== CNAG_07349 (AB hydrolase-1 domain-containing protein), Cryptococcus neoformans ==

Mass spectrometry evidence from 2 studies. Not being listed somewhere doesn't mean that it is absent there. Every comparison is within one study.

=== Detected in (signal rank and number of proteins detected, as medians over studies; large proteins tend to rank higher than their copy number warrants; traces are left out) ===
• cultured cells; #2700 of 4400 (1 study)

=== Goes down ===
• DMEM at 37°C and 5% CO2 vs YPD at 30°C, wild type — Cryptococcus neoformans KN99 cells — 2× (n=4)
• hypervirulent isolate UgCl422 vs reference strain KN99α — Cryptococcus neoformans serotype A strains cultured in YPD broth — quantified only in KN99α typical (n=4)